Metabolite changes after p38 gamma knockdown in human MDA-MB-231 breast cancer cells

p38 gamma (MAPK12) is a stress-activated MAP kinase, and in the triple-negative breast cancer line MDA-MB-231 its shRNA knockdown reduces cell motility but not proliferation. Whole-cell extracts of knockdown cells were compared with cells carrying a scrambled control shRNA using reversed-phase LC-MS in positive mode.

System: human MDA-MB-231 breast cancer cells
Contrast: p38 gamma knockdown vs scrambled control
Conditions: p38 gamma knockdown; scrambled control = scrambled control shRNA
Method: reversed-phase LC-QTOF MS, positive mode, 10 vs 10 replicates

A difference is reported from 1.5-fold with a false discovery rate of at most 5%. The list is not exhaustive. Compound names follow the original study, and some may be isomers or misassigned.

Of 207 compounds compared, 23 were higher and 11 lower in “p38 gamma knockdown” than in “scrambled control”.

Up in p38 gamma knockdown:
cAMP or Cyclic AMP — 4.5x, 8/9 agree
5'-Deoxyadenosine — 3.8x, 7/7 agree
Sphinganine — 2.8x, 10/10 agree
UDP — 2.4x, 7/7 agree
Phosphocreatine — 2.3x, 10/10 agree
UDP-N-acetylgalactosamine — 2.3x, 6/6 agree
Fructose 1,6-bisphosphate — 2.2x, 8/9 agree
NADP+ — 2.2x, 9/10 agree
dGMP — 2.2x, 5/6 agree
NAADP — 2.1x, 10/10 agree
NAD+ — 2.1x, 10/10 agree
dGTP — 2x, 7/8 agree
Phosphoserine — 2x, 10/10 agree
Malic acid — 1.8x, 9/10 agree
S-Adenosylmethionine — 1.8x, 10/10 agree
Adenosine — 1.8x, 10/10 agree
MG 18:1 — 1.7x, 9/10 agree
Pyridoxal — 1.7x, 9/10 agree
Glycerophosphocholine — 1.6x, 10/10 agree
5'-Methylthioadenosine — 1.6x, 10/10 agree
N-Acetylmethionine — 1.6x, 10/10 agree
Spermine — 1.5x, 10/10 agree
Glutathione — 1.5x, 10/10 agree

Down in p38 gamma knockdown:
Erythritol — 2.2x, 9/10 agree
N-Acetylputrescine — 1.9x, 10/10 agree
Cystine — 1.9x, 10/10 agree
Hexose — 1.8x, 10/10 agree
Cortisone — 1.8x, 7/7 agree
N6,N6,N6-Trimethyllysine — 1.7x, 8/9 agree
Inosine — 1.6x, 10/10 agree
Glutamine — 1.6x, 9/10 agree
Arginine — 1.5x, 8/10 agree
Ornithine — 1.5x, 7/9 agree
Pentitol — 1.5x, 9/10 agree

Many of the molecules that rise in knockdown cells are nucleotides and redox cofactors, including cAMP, NAD+, NADP+, NAADP, dGMP and dGTP, alongside methionine-cycle intermediates such as S-adenosylmethionine and 5'-methylthioadenosine. Glutamine, arginine, ornithine and cystine are lower, which may point to altered uptake or use of amino acids from the medium. Off-target or clonal effects of the shRNA cannot be ruled out from this comparison alone.